== Pseudomonas aeruginosa Water stress and hypersensitive response domain-containing protein (PA1035) ==

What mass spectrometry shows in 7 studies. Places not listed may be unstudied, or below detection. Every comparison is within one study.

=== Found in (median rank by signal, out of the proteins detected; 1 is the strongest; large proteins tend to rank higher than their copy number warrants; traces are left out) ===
- cultured cells; #1600 of 3300 (6 studies, 880 to 2400)
- cultured cells (Pseudomonas aeruginosa with Pseudomonas phage WCHPA-P1); #1800 of 3400 (1 study)

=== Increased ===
- Pseudomonas aeruginosa clinical isolate LESB58 grown in cation-adjusted Mueller-Hinton broth; carbenicillin (4 h) vs untreated 4 h control: 2-fold (n=4)